**SIR4 (Regulatory protein SIR4) in Saccharomyces cerevisiae [P11978]**

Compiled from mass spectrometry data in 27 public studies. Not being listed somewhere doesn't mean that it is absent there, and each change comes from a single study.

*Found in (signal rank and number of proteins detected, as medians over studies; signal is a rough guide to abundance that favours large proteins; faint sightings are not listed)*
  cultured cells; rank 2300 of 3900 (15 studies, middle half 1700 to 2600)

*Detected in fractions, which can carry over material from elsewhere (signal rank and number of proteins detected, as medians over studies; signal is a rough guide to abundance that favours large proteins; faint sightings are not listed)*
  cultured cells, chromatin; rank 360 of 4300 (2 studies, 130 to 590)

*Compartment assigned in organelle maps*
  nucleus; yeast cells

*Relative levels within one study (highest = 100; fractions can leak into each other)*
  fractions of cultured cells: ER membranes, Rtn1 immunoisolation 100, crude membranes 84, carbonate-washed membranes 69, whole 50

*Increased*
  46 °C for 10 min vs 25 °C [soluble fraction of Saccharomyces cerevisiae cultures]: 3.1x (n=3)
  ethanol vs glucose as carbon source, wild type [Saccharomyces cerevisiae cells]: 2.6x (n=4)

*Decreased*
  two-compartment scale-down system with glucose gradients vs single well-mixed chemostat [glucose-limited chemostat cultures of Saccharomyces cerevisiae CEN.PK113-7D]: 1.6x (n=18)
  Zeocin vs untreated, in wild-type cells [chromatin fraction of alpha-factor G1-arrested Saccharomyces cerevisiae cells]: 2.3x (n=3)
  desiccated and rehydrated soluble fraction vs total lysate [clarified lysate of Saccharomyces cerevisiae BY4742 cells from log-phase culture]: 1.6x (n=3)

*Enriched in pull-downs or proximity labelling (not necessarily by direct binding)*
  Tpk2-TurboID pull-down vs wild type without TurboID [streptavidin pull-downs from Saccharomyces cerevisiae cells]: 4.1x (n=2)
  DestniID-Odc1 proximity labeling vs empty-vector control [streptavidin pull-downs of desthiobiotin-labeled proteins from Saccharomyces cerevisiae cells]: quantified only in DestniID-Odc1 (n=3)

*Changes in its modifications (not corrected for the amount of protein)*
  S1134 phosphorylation (P11978): 8 days of starvation vs exponential growth, both untreated [Saccharomyces cerevisiae cells grown in SD medium]: 3.5x lower (n=3)
  S274 phosphorylation (P11978): rapamycin for 1 h vs untreated, in npr1 deletion cells [Saccharomyces cerevisiae cells grown in synthetic dextrose complete medium]: 1.8x higher (n=3)
  S389 phosphorylation (P11978): nitrogen starvation vs exponential growth, wild type [Saccharomyces cerevisiae wild-type cells grown in synthetic dextrose complete medium]: 1.8x lower (n=6)
  S389 phosphorylation (P11978): starvation vs exponential growth [Saccharomyces cerevisiae BY4741 cells]: quantified only in Exponential (n=2)
  S63 phosphorylation (P11978): starvation vs exponential growth [Saccharomyces cerevisiae BY4741 cells]: quantified only in Exponential (n=2)
  S692 phosphorylation (P11978): nocodazole mitotic arrest (90 min) vs early S-phase (30 min) after release from G1 [W303 Saccharomyces cerevisiae cells synchronized in G1 with alpha factor and released]: 2.2x higher (n=3)
  S696 phosphorylation (P11978): rapamycin for 1 h vs untreated, in npr1 deletion cells [Saccharomyces cerevisiae cells grown in synthetic dextrose complete medium]: 1.6x lower (n=3)
  S696 phosphorylation (P11978): nitrogen starvation vs exponential growth, wild type [Saccharomyces cerevisiae wild-type cells grown in synthetic dextrose complete medium]: 1.7x lower (n=6)
  S698 phosphorylation (P11978): nitrogen starvation vs exponential growth, wild type [Saccharomyces cerevisiae wild-type cells grown in synthetic dextrose complete medium]: 2.1x lower (n=6)
  S83 and/or S84 phosphorylation (P11978): nitrogen starvation vs exponential growth, wild type [Saccharomyces cerevisiae wild-type cells grown in synthetic dextrose complete medium]: 1.6x lower (n=6)
  T39 phosphorylation (P11978): nitrogen starvation vs exponential growth, wild type [Saccharomyces cerevisiae wild-type cells grown in synthetic dextrose complete medium]: 1.8x lower (n=6)
  T514 phosphorylation (P11978): nocodazole mitotic arrest (90 min) vs early S-phase (30 min) after release from G1 [W303 Saccharomyces cerevisiae cells synchronized in G1 with alpha factor and released]: 1.9x higher (n=3)
  T514 phosphorylation (P11978): nitrogen starvation vs exponential growth, wild type [Saccharomyces cerevisiae wild-type cells grown in synthetic dextrose complete medium]: 1.6x lower (n=6)
  T7 phosphorylation (P11978): rapamycin for 1 h vs untreated, in npr1 deletion cells [Saccharomyces cerevisiae cells grown in synthetic dextrose complete medium]: 1.7x lower (n=3)
  T7 phosphorylation (P11978): nitrogen starvation vs exponential growth, wild type [Saccharomyces cerevisiae wild-type cells grown in synthetic dextrose complete medium]: 1.7x lower (n=6)
  T722 phosphorylation (P11978): nitrogen starvation vs exponential growth, wild type [Saccharomyces cerevisiae wild-type cells grown in synthetic dextrose complete medium]: 1.6x higher (n=6)
  T739 phosphorylation (P11978): rapamycin for 1 h vs untreated, in npr1 deletion cells [Saccharomyces cerevisiae cells grown in synthetic dextrose complete medium]: 1.7x lower (n=3)
  T739 phosphorylation (P11978): nitrogen starvation vs exponential growth, wild type [Saccharomyces cerevisiae wild-type cells grown in synthetic dextrose complete medium]: 2.5x lower (n=6)